Cytochrome Oxidase Assembly subunits (CELE_Y38C1AA.14), Caenorhabditis elegans [D6RYE0]

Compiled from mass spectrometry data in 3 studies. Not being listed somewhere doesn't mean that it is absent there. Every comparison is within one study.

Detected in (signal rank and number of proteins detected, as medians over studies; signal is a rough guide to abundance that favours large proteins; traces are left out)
* larva [#2200 of 3300 (1 study)]
* young adult [#3100 of 5400 (1 study)]

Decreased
* UV-B (60 mJ/cm2, 6 h) vs mock treatment — whole L1 larvae of Caenorhabditis elegans lin-52(n771) mutants — 1.6× (n=5)